**met17 – Homocysteine synthase, Schizosaccharomyces pombe**

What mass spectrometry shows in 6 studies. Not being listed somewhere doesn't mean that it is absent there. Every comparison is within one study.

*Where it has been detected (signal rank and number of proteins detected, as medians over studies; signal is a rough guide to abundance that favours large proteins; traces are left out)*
- cultured cells  no. 170 of 1800 (4 studies, 63 to 450)

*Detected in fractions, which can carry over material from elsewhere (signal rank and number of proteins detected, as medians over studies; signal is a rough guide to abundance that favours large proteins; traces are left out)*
- cultured cells, culture medium  no. 180 of 2800 (1 study)

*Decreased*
- fission yeast p41-nmt1:slp1 cells grown in EMM; thiamine (4 h, slp1 repression) vs 0 h: 1.6-fold (n=4)
- fission yeast p41-nmt1:slp1 cells grown in EMM; thiamine (5 h, slp1 repression) vs 0 h: 1.6-fold (n=4)
- fission yeast p41-nmt1:slp1 cells grown in EMM; thiamine (6 h, slp1 repression) vs 0 h: 1.9-fold (n=4)
- Schizosaccharomyces pombe whole-cell lysates; phosphate-free medium for 8 h vs before starvation: 1.4-fold
- Schizosaccharomyces pombe whole-cell lysates; phosphate-free medium for 12 h vs before starvation: 1.4-fold
- Schizosaccharomyces pombe whole-cell lysates; phosphate-free medium for 24 h vs before starvation: 1.8-fold